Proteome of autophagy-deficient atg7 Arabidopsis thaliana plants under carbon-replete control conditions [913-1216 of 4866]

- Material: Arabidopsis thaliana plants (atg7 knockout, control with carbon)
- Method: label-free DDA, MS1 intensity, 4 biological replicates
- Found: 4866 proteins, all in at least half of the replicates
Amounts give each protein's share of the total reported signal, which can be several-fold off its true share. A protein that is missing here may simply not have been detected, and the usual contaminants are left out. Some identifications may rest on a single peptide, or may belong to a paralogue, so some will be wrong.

| gene name | protein | amount (%) |
| --- | --- | --- |
| P67 | Pentatricopeptide repeat-containing protein At4g16390, chloroplastic | 0.016 |
| VDAC2 | Mitochondrial outer membrane protein porin 2 | 0.016 |
| RBG2 | Glycine-rich RNA-binding protein 2, mitochondrial | 0.016 |
| At2g27680 | At2g27680/F15K20.22 | 0.016 |
| BCCP1 | Biotin carboxyl carrier protein of acetyl-CoA carboxylase 1, chloroplastic | 0.016 |
| At2g20360 | NADH dehydrogenase [ubiquinone] 1 alpha subcomplex subunit 9, mitochondrial | 0.016 |
| AT1G03220.1 | secreted aspartic protease 2 | 0.016 |
| IBI1 | Aspartate--tRNA ligase 2, cytoplasmic | 0.016 |
| At5g08530 | NADH dehydrogenase [ubiquinone] flavoprotein 1, mitochondrial | 0.016 |
| At3g49470 | Nascent polypeptide-associated complex subunit alpha-like protein 2 | 0.016 |
| NTF2A | Nuclear transport factor 2A | 0.016 |
| UPL2 | E3 ubiquitin-protein ligase UPL2 | 0.016 |
| GLB1 | Nitrogen regulatory protein P-II homolog | 0.016 |
| At4g37300 | maternal effect embryo arrest 59 | 0.016 |
| UGD2 | UDP-glucose 6-dehydrogenase 2 | 0.016 |
| CAS | Exportin-2 | 0.016 |
| At3g05900 | Uncharacterized protein | 0.016 |
| AT5G17070.1 |  | 0.016 |
| AT3G53750.1 | actin 3 | 0.016 |
| ESM1 | GDSL esterase/lipase ESM1 | 0.016 |
| AT5G56350.1 |  | 0.016 |
| PGL3 | 6-phosphogluconolactonase 3, chloroplastic | 0.016 |
| HCF136 | Photosystem II stability/assembly factor HCF136, chloroplastic | 0.016 |
| AHB2 | Anaerobic nitrite reductase AHB2 | 0.016 |
| SAHH2 | Adenosylhomocysteinase 2 | 0.016 |
| PYR4 | Dihydroorotase, mitochondrial | 0.016 |
| BIG5 | Brefeldin A-inhibited guanine nucleotide-exchange protein 5 | 0.016 |
| HINT1 | Adenylylsulfatase HINT1 | 0.016 |
| EMB3003 | Dihydrolipoyllysine-residue acetyltransferase component 5 of pyruvate dehydrogenase complex, chloroplastic | 0.016 |
| accD | Acetyl-coenzyme A carboxylase carboxyl transferase subunit beta, chloroplastic | 0.016 |
| NLP3 | Omega-amidase, chloroplastic | 0.016 |
| GLY3 | Persulfide dioxygenase ETHE1 homolog, mitochondrial | 0.016 |
| CLPB3 | Chaperone protein ClpB3, chloroplastic | 0.015 |
| RPL18 | Large ribosomal subunit protein uL18c | 0.015 |
| BXL4 | Beta-D-xylosidase 4 | 0.015 |
| At5g26710 | Glutamate--tRNA ligase, cytoplasmic | 0.015 |
| VLN3 | Villin-3 | 0.015 |
| HISN1B | ATP phosphoribosyltransferase 2, chloroplastic | 0.015 |
| At3g53180 | nodulin/glutamine synthase-like protein | 0.015 |
| At4g21580 | Enoyl reductase (ER) domain-containing protein | 0.015 |
| At1g73230 | Nascent polypeptide-associated complex subunit beta | 0.015 |
| At3g18860 | Transducin family protein / WD-40 repeat family protein | 0.015 |
| GLN1-1 | Glutamine synthetase cytosolic isozyme 1-1 | 0.015 |
| GAMMACA2 | Gamma carbonic anhydrase 2, mitochondrial | 0.015 |
| At4g28440 | Uncharacterized protein At4g28440 | 0.015 |
| SQD1 | UDP-sulfoquinovose synthase, chloroplastic | 0.015 |
| APS4 | ATP sulfurylase 4, chloroplastic | 0.015 |
| RABG3F | Ras-related protein RABG3f | 0.015 |
| DIM | Delta(24)-sterol reductase | 0.015 |
| DAPB1 | 4-hydroxy-tetrahydrodipicolinate reductase 1, chloroplastic | 0.015 |
| HISN1A | ATP phosphoribosyltransferase 1, chloroplastic | 0.015 |
| CYFBP | Fructose-1,6-bisphosphatase, cytosolic | 0.015 |
| ERD10 | Dehydrin ERD10 | 0.015 |
| VAMP714 | Vesicle-associated membrane protein 714 | 0.015 |
| RPL13D | Large ribosomal subunit protein eL13x | 0.015 |
| AGT2 | Alanine--glyoxylate aminotransferase 2 homolog 1, mitochondrial | 0.015 |
| At5g13030 | SELENOPROTEIN O | 0.015 |
| GSDA | Guanosine deaminase | 0.015 |
| GSA1 | Glutamate-1-semialdehyde 2,1-aminomutase 1, chloroplastic | 0.015 |
| At1g04420 | Aldo/keto reducatase family protein | 0.015 |
| KING1 | SNF1-related protein kinase regulatory subunit gamma-1 | 0.015 |
| CSP2 | Cold shock protein 2 | 0.014 |
| RABA1B | Ras-related protein RABA1b | 0.014 |
| BSL1 | Serine/threonine-protein phosphatase BSL1 | 0.014 |
| GWD1 | Alpha-glucan water dikinase 1, chloroplastic | 0.014 |
| ABCI6 | ABC transporter I family member 6, chloroplastic | 0.014 |
| NQR | NADPH:quinone oxidoreductase | 0.014 |
| NAP1;1 | Nucleosome assembly protein 1;1 | 0.014 |
| RPL29 | Large ribosomal subunit protein uL29c | 0.014 |
| BETAC-AD | Beta-adaptin-like protein C | 0.014 |
| CHLH | Magnesium-chelatase subunit ChlH, chloroplastic | 0.014 |
| UGD4 | UDP-glucose 6-dehydrogenase 4 | 0.014 |
| ASN1 | Asparagine synthetase [glutamine-hydrolyzing] 1 | 0.014 |
| PDC2 | Pyruvate decarboxylase 2 | 0.014 |
| ISS1 | Aromatic aminotransferase ISS1 | 0.014 |
| RPS28C | Small ribosomal subunit protein eS28x | 0.014 |
| LKR/SDH | Alpha-aminoadipic semialdehyde synthase | 0.014 |
| RAF1.1 | Rubisco accumulation factor 1.1, chloroplastic | 0.014 |
| At2g05830 | Methylthioribose-1-phosphate isomerase | 0.014 |
| BFRUCT4 | Acid beta-fructofuranosidase 4, vacuolar | 0.014 |
| At1g59960 | NADP-dependent oxidoreductase domain-containing protein | 0.014 |
| VHA-H | V-type proton ATPase subunit H | 0.014 |
| MLP28 | MLP-like protein 28 | 0.014 |
| At4g39970 | Haloacid dehalogenase-like hydrolase domain-containing protein At4g39970 | 0.014 |
| At5g66530 | glucose-6-phosphate 1-epimerase | 0.014 |
| DRP1A | Phragmoplastin DRP1A | 0.014 |
| GPX1 | Phospholipid hydroperoxide glutathione peroxidase 1, chloroplastic | 0.014 |
| At5g14260 | Uncharacterized protein At5g14260 | 0.014 |
| SCPL49 | Serine carboxypeptidase-like 49 | 0.014 |
| ALDH6B2 | Methylmalonate-semialdehyde dehydrogenase [acylating], mitochondrial | 0.014 |
| RAF1.2 | Rubisco accumulation factor 1.2, chloroplastic | 0.014 |
| PNSL5 | Photosynthetic NDH subunit of lumenal location 5, chloroplastic | 0.014 |
| PDIL1-3 | Protein disulfide isomerase-like 1-3 | 0.014 |
| TIF3H1 | Eukaryotic translation initiation factor 3 subunit H | 0.014 |
| At5g16450 | Putative 4-hydroxy-4-methyl-2-oxoglutarate aldolase 2 | 0.014 |
| HEL | Hevein-like preproprotein | 0.014 |
| At5g22580 | Stress-response A/B barrel domain-containing protein At5g22580 | 0.014 |
| At3g59020 | Importin beta-like SAD2 homolog | 0.014 |
| LEC | Lectin-like protein LEC | 0.014 |
| MET1 | Protein MET1, chloroplastic | 0.014 |
| LHCA3 | Photosystem I chlorophyll a/b-binding protein 3-1, chloroplastic | 0.014 |
| psbD | Photosystem II D2 protein | 0.014 |
| CHLD | Magnesium-chelatase subunit ChlD, chloroplastic | 0.014 |
| PLIP1 | Phospholipase A1 PLIP1, chloroplastic | 0.014 |
| SUMO1 | Small ubiquitin-related modifier 1 | 0.014 |
| GDH1 | Glutamate dehydrogenase 1 | 0.014 |
| G6PD5 | Glucose-6-phosphate 1-dehydrogenase 5, cytoplasmic | 0.014 |
| psbB | Photosystem II CP47 reaction center protein | 0.014 |
| CSY3 | Citrate synthase 3, peroxisomal | 0.014 |
| EMB1467 | NADH dehydrogenase [ubiquinone] iron-sulfur protein 1, mitochondrial | 0.014 |
| TPS7 | Probable alpha,alpha-trehalose-phosphate synthase [UDP-forming] 7 | 0.013 |
| AT5G17170.1 | enhancer of sos3-1 | 0.013 |
| OVA6 | Proline--tRNA ligase, chloroplastic/mitochondrial | 0.013 |
| GNAT8 | GCN5-related N-acetyltransferase 8 | 0.013 |
| GRXS17 | Monothiol glutaredoxin-S17 | 0.013 |
| PFP-ALPHA2 | Pyrophosphate--fructose 6-phosphate 1-phosphotransferase subunit alpha 2 | 0.013 |
| UCH2 | Ubiquitin carboxyl-terminal hydrolase 2 | 0.013 |
| AFB2 | Protein AUXIN SIGNALING F-BOX 2 | 0.013 |
| MO1 | Monooxygenase 1 | 0.013 |
| CYT1 | Mannose-1-phosphate guanylyltransferase 1 | 0.013 |
| MVD1 | Diphosphomevalonate decarboxylase MVD1, peroxisomal | 0.013 |
| CLPR1 | ATP-dependent Clp protease proteolytic subunit-related protein 1, chloroplastic | 0.013 |
| GSTU5 | Glutathione S-transferase U5 | 0.013 |
| CYCLASE1 | Cyclase-like protein 1 | 0.013 |
| At4g13360 | 3-hydroxyisobutyryl-CoA hydrolase-like protein 3, mitochondrial | 0.013 |
| At1g50380 | Prolyl endopeptidase | 0.013 |
| AARE | Acylamino-acid-releasing enzyme | 0.013 |
| At4g02580 | NADH dehydrogenase [ubiquinone] flavoprotein 2, mitochondrial | 0.013 |
| CDSP32 | Thioredoxin-like protein CDSP32, chloroplastic | 0.013 |
| ARP2 | Large ribosomal subunit protein uL3y | 0.013 |
| P5CSB | Delta-1-pyrroline-5-carboxylate synthase B | 0.013 |
| CLPR2 | ATP-dependent Clp protease proteolytic subunit-related protein 2, chloroplastic | 0.013 |
| CYTB5-E | Cytochrome b5 isoform E | 0.013 |
| ACLB-1 | ATP-citrate synthase beta chain protein 1 | 0.013 |
| At3g17940 | Aldose 1-epimerase | 0.013 |
| RPL7D | Large ribosomal subunit protein uL30w | 0.013 |
| At2g18110 | Elongation factor 1-delta 2 | 0.013 |
| At3g57050 | Cystathionine beta-lyase, chloroplastic | 0.013 |
| BIP1 | Heat shock 70 kDa protein BIP1 | 0.013 |
| SDH2-1 | Succinate dehydrogenase [ubiquinone] iron-sulfur subunit 1, mitochondrial | 0.013 |
| At3g22850 | (thale cress) hypothetical protein | 0.013 |
| RBP45C | Polyadenylate-binding protein RBP45C | 0.013 |
| UGT88A1 | UDP-glycosyltransferase 88A1 | 0.013 |
| PPC3 | Phosphoenolpyruvate carboxylase 3 | 0.013 |
| GATB | Glutamyl-tRNA(Gln) amidotransferase subunit B, chloroplastic/mitochondrial | 0.013 |
| AT1G15820.1 | light harvesting complex photosystem II subunit 6 | 0.013 |
| GRXS16 | Bifunctional monothiol glutaredoxin-S16, chloroplastic | 0.013 |
| At2g39080 | EMBRYO DEFECTIVE 2799 | 0.013 |
| PFK7 | ATP-dependent 6-phosphofructokinase 7 | 0.013 |
| CYP20-1 | Peptidyl-prolyl cis-trans isomerase CYP20-1 | 0.013 |
| GER2 | Putative GDP-L-fucose synthase 2 | 0.013 |
| At2g37690 | phosphoribosylaminoimidazole carboxylase | 0.013 |
| At5g14240 | Uncharacterized protein At5g14240 | 0.013 |
| FER1 | Ferritin-1, chloroplastic | 0.013 |
| NADP-ME4 | NADP-dependent malic enzyme 4, chloroplastic | 0.013 |
| OVA9 | Glutamine--tRNA ligase, cytoplasmic | 0.013 |
| PNP1 | Polyribonucleotide nucleotidyltransferase 1, chloroplastic | 0.012 |
| PER45 | Peroxidase 45 | 0.012 |
| RPL35AB | Large ribosomal subunit protein eL33z | 0.012 |
| PURA1 | Transcription factor Pur-alpha 1 | 0.012 |
| At1g04170 | eukaryotic translation initiation factor 2 gamma subunit | 0.012 |
| ABCG36 | ABC transporter G family member 36 | 0.012 |
| At5g46580 | Pentatricopeptide repeat-containing protein At5g46580, chloroplastic | 0.012 |
| PAPP5 | Serine/threonine-protein phosphatase 5 | 0.012 |
| APX3 | L-ascorbate peroxidase 3 | 0.012 |
| SKP1A | SKP1-like protein 1A | 0.012 |
| At5g66420 | AT5g66420/K1F13_7 | 0.012 |
| ATS1 | Glycerol-3-phosphate acyltransferase, chloroplastic | 0.012 |
| At3g53560 | Uncharacterized protein | 0.012 |
| At1g78850 | EP1-like glycoprotein 3 | 0.012 |
| At3g12260 | NADH dehydrogenase [ubiquinone] 1 alpha subcomplex subunit 6 | 0.012 |
| At3g11710 | Lysine--tRNA ligase, cytoplasmic | 0.012 |
| ATJ3 | Chaperone protein dnaJ 3 | 0.012 |
| UBC9 | SUMO-conjugating enzyme UBC9 | 0.012 |
| CLPP3 | ATP-dependent Clp protease proteolytic subunit 3, chloroplastic | 0.012 |
| At3g19010 | Fe2OG dioxygenase domain-containing protein | 0.012 |
| EIF2B | Eukaryotic translation initiation factor 2 subunit beta | 0.012 |
| HPR2 | Glyoxylate/hydroxypyruvate reductase A HPR2 | 0.012 |
| UEV1C | Ubiquitin-conjugating enzyme E2 variant 1C | 0.012 |
| CYTC-1 | Cytochrome c-1 | 0.012 |
| STR16 | Thiosulfate sulfurtransferase 16, chloroplastic | 0.012 |
| AT1G45201.3 | ARABIDOPSIS THALIANA TRIACYLGLYCEROL LIPASE-LIKE 1, triacylglycerol lipase-like 1 | 0.012 |
| UVR8 | Ultraviolet-B receptor UVR8 | 0.012 |
| At1g01800 | NAD(P)-binding Rossmann-fold superfamily protein | 0.012 |
| NIA1 | Nitrate reductase [NADH] 1 | 0.012 |
| DDB1A | DNA damage-binding protein 1a | 0.012 |
| At3g01520 | Universal stress protein A-like protein | 0.012 |
| AT1G56050.1 |  | 0.012 |
| UBP14 | Ubiquitin carboxyl-terminal hydrolase 14 | 0.012 |
| OVA3 | Glutamate--tRNA ligase, chloroplastic/mitochondrial | 0.012 |
| BGLU16 | Beta-glucosidase 16 | 0.012 |
| CLPT1 | ATP-dependent Clp protease ATP-binding subunit CLPT1, chloroplastic | 0.012 |
| AT3G19830.4 |  | 0.012 |
| PLAT2 | PLAT domain-containing protein 2 | 0.012 |
| TIP1-1 | Aquaporin TIP1-1 | 0.012 |
| SPDSYN2 | Spermidine synthase 2 | 0.012 |
| UGP1 | UTP--glucose-1-phosphate uridylyltransferase 1 | 0.012 |
| CSN4 | COP9 signalosome complex subunit 4 | 0.012 |
| At2g20760 | Clathrin light chain 1 | 0.012 |
| HSBP | Heat shock factor-binding protein | 0.012 |
| CER2 | Protein ECERIFERUM 2 | 0.012 |
| GRXS15 | Monothiol glutaredoxin-S15, mitochondrial | 0.012 |
| DEGP2 | Protease Do-like 2, chloroplastic | 0.012 |
| GDPDL4 | Glycerophosphodiester phosphodiesterase GDPDL4 | 0.012 |
| HSP70-15 | Heat shock 70 kDa protein 15 | 0.012 |
| RPL37A | Large ribosomal subunit protein eL37z | 0.011 |
| PSAN | Photosystem I reaction center subunit N, chloroplastic | 0.011 |
| KAS2 | 3-oxoacyl-[acyl-carrier-protein] synthase II, chloroplastic | 0.011 |
| PAL3 | Phenylalanine ammonia-lyase 3 | 0.011 |
| IMDH3 | 3-isopropylmalate dehydrogenase 3, chloroplastic | 0.011 |
| AXS2 | UDP-D-apiose/UDP-D-xylose synthase 2 | 0.011 |
| DSK2A | Ubiquitin domain-containing protein DSK2a | 0.011 |
| HSP70-17 | Heat shock 70 kDa protein 17 | 0.011 |
| psbA | Photosystem II protein D1 | 0.011 |
| ALEU | Thiol protease aleurain | 0.011 |
| SGT1B | Protein SGT1 homolog B | 0.011 |
| UGT74D1 | UDP-glycosyltransferase 74D1 | 0.011 |
| LKHA4 | Leucine aminopeptidase | 0.011 |
| ORP3C | Oxysterol-binding protein-related protein 3C | 0.011 |
| FKBP12 | Peptidyl-prolyl cis-trans isomerase FKBP12 | 0.011 |
| JAL35 | Jacalin-related lectin 35 | 0.011 |
| PATL2 | Patellin-2 | 0.011 |
| FPS2 | Farnesyl pyrophosphate synthase 2 | 0.011 |
| MLP31 | MLP-like protein 31 | 0.011 |
| B''BETA | Serine/threonine protein phosphatase 2A regulatory subunit B''beta | 0.011 |
| NTRC | NADPH-dependent thioredoxin reductase 3 | 0.011 |
| RPL8C | Large ribosomal subunit protein uL2x | 0.011 |
| LTA3 | Dihydrolipoyllysine-residue acetyltransferase component 1 of pyruvate dehydrogenase complex, mitochondrial | 0.011 |
| PATL3 | Patellin-3 | 0.011 |
| CYC1-1 | Cytochrome c1 1, heme protein, mitochondrial | 0.011 |
| YCF54 | Protein YCF54, chloroplastic | 0.011 |
| LTP2 | Non-specific lipid-transfer protein 2 | 0.011 |
| SVR3 | Putative elongation factor TypA-like SVR3, chloroplastic | 0.011 |
| PDF1A | Peptide deformylase 1A, chloroplastic/mitochondrial | 0.011 |
| At1g76140 | Prolyl endopeptidase | 0.011 |
| RD21B | Probable cysteine protease RD21B | 0.011 |
| NIT3 | Nitrilase 3 | 0.011 |
| PSL5 | Probable glucan 1,3-alpha-glucosidase | 0.011 |
| ASD1 | Alpha-L-arabinofuranosidase 1 | 0.011 |
| At1g62640 | Beta-ketoacyl-[acyl-carrier-protein] synthase III, chloroplastic | 0.011 |
| FFC | Signal recognition particle subunit SRP54, chloroplastic | 0.011 |
| RFNR2 | Ferredoxin--NADP reductase, root isozyme 2, chloroplastic | 0.011 |
| FOLD4 | Bifunctional protein FolD 4, chloroplastic | 0.011 |
| rpl36 | Large ribosomal subunit protein bL36c | 0.011 |
| LFNR2 | Ferredoxin--NADP reductase, leaf isozyme 2, chloroplastic | 0.011 |
| SCP2 | Sterol carrier protein 2 | 0.011 |
| At1g62020 | Coatomer subunit alpha-1 | 0.011 |
| At4g32930 | Uncharacterized protein | 0.011 |
| QCR7-1 | Cytochrome b-c1 complex subunit 7-1, mitochondrial | 0.011 |
| TIF3D1 | Eukaryotic translation initiation factor 3 subunit D | 0.011 |
| DRT100 | DNA damage-repair/toleration protein DRT100 | 0.011 |
| RABB1C | Ras-related protein RABB1c | 0.011 |
| LTP1 | Non-specific lipid-transfer protein 1 | 0.011 |
| NAA15 | N-terminal acetyltransferase A complex auxiliary subunit NAA15 | 0.011 |
| PAA2 | Proteasome subunit alpha type-6-B | 0.011 |
| CHLM | Magnesium protoporphyrin IX methyltransferase, chloroplastic | 0.01 |
| LA1 | La protein 1 | 0.01 |
| RHM2 | Trifunctional UDP-glucose 4,6-dehydratase/UDP-4-keto-6-deoxy-D-glucose 3,5-epimerase/UDP-4-keto-L-rhamnose-reductase RHM2 | 0.01 |
| At5g57330 | glucose-6-phosphate 1-epimerase | 0.01 |
| RPL18B | Large ribosomal subunit protein eL18y | 0.01 |
| At5g42850 | Thioredoxin-like protein Clot | 0.01 |
| SEC23F | Protein transport protein SEC23 F | 0.01 |
| At1g11930 | Pyridoxal phosphate homeostasis protein | 0.01 |
| CLPC2 | Chaperone protein ClpC2, chloroplastic | 0.01 |
| ASE2 | Amidophosphoribosyltransferase 2, chloroplastic | 0.01 |
| NAD7 | NADH dehydrogenase [ubiquinone] iron-sulfur protein 2 | 0.01 |
| At2g21530 | At2g21530 | 0.01 |
| SYNO | Asparagine--tRNA ligase, chloroplastic/mitochondrial | 0.01 |
| GGPPS1 | Heterodimeric geranylgeranyl pyrophosphate synthase large subunit 1, chloroplastic | 0.01 |
| ECR1 | NEDD8-activating enzyme E1 catalytic subunit | 0.01 |
| VHA-D | V-type proton ATPase subunit D | 0.01 |
| MTN1 | 5'-methylthioadenosine nucleosidase | 0.01 |
| At3g02200 | Eukaryotic translation initiation factor 3 subunit M | 0.01 |
| PUR5 | Phosphoribosylformylglycinamidine cyclo-ligase, chloroplastic | 0.01 |
| ASNAP2 | Alpha-soluble NSF attachment protein 2 | 0.01 |
| DJ1B | Protein DJ-1 homolog B | 0.01 |
| ARA1 | L-arabinokinase | 0.01 |
| UGT89C1 | Flavonol 7-O-rhamnosyltransferase | 0.01 |
| PHOS34 | Universal stress protein PHOS34 | 0.01 |
| BPA1 | Binding partner of ACD11 1 | 0.01 |
| DCD | Bifunctional D-cysteine desulfhydrase/1-aminocyclopropane-1-carboxylate deaminase, mitochondrial | 0.01 |
| TPL | Protein TOPLESS | 0.01 |
| At3g02760 | Histidine--tRNA ligase, cytoplasmic | 0.01 |
| At1g75280 | Isoflavone reductase homolog P3 | 0.01 |
| CYN | Cyanate hydratase | 0.01 |
| NSF | Vesicle-fusing ATPase | 0.01 |
| At4g29120 | Probable 3-hydroxyisobutyrate dehydrogenase-like 1, mitochondrial | 0.01 |
| DHS1 | Phospho-2-dehydro-3-deoxyheptonate aldolase 1, chloroplastic | 0.01 |
| TIF3K1 | Eukaryotic translation initiation factor 3 subunit K | 0.01 |
| psaC | Photosystem I iron-sulfur center | 0.01 |
| REC1 | Protein REDUCED CHLOROPLAST COVERAGE 1 | 0.01 |
| At5g10730 | NAD(P)-binding domain-containing protein | 0.01 |
| XTH7 | Probable xyloglucan endotransglucosylase/hydrolase protein 7 | 0.0099 |
| DSP4 | Phosphoglucan phosphatase DSP4, chloroplastic | 0.0099 |
| SEC13A | Protein transport protein SEC13 homolog A | 0.0099 |
| RPS21B | Small ribosomal subunit protein eS21z | 0.0099 |
| At4g09040 | Uncharacterized protein AT4g09040 | 0.0098 |
| FBA5 | Fructose-bisphosphate aldolase 5, cytosolic | 0.0098 |
| RPS21C | Small ribosomal subunit protein eS21y | 0.0097 |
| ADF2 | Actin-depolymerizing factor 2 | 0.0097 |
| DIT1 | Dicarboxylate transporter 1, chloroplastic | 0.0097 |
| PHB2 | Prohibitin-2, mitochondrial | 0.0097 |
| TUBA6 | Tubulin alpha-6 chain | 0.0097 |
| FLA7 | Fasciclin-like arabinogalactan protein 7 | 0.0096 |